ARPC3, Actin-related protein 2/3 complex subunit 3, Gallus gallus

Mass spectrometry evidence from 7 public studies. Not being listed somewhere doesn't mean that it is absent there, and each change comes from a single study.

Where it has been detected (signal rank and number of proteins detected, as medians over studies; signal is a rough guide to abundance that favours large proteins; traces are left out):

brain; #260 of 6300 (1 study)
chondrogenic micromass culture; #540 of 5900 (1 study)
DT40 cells; #730 of 5100 (2 studies, 700 to 750)
liver; #1100 of 5300 (1 study)
bursa of Fabricius (Gallus gallus with Reticuloendotheliosis virus); #1800 of 5600 (1 study)
midbrain; #2000 of 5800 (1 study)

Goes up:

chondrogenic micromass cultures from chicken embryonic limb bud chondroprogenitor cells | day 15 vs day 1 of chondrogenic culture | 3.1× (n=3)
chondrogenic micromass cultures from chicken embryonic limb bud chondroprogenitor cells | day 6 vs day 1 of chondrogenic culture | 2.1× (n=3)